**Oryza sativa OSJNBa0076I16.25-1 (DUF1618 domain-containing protein)**

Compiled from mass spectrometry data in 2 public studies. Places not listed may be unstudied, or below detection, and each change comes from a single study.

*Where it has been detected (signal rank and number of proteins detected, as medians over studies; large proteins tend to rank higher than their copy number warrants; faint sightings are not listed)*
- leaf [no. 1900 of 7700 (2 studies, 590 to 3100)]
- seed [no. 3400 of 6000 (1 study)]

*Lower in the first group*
- leaves of two-week-old hydroponically grown rice plants; 150 mM NaCl (12 h) vs untreated: 1.5-fold (n=3)

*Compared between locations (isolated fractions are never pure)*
- Oryza sativa; seed vs leaf: 9.5-fold lower (n=3)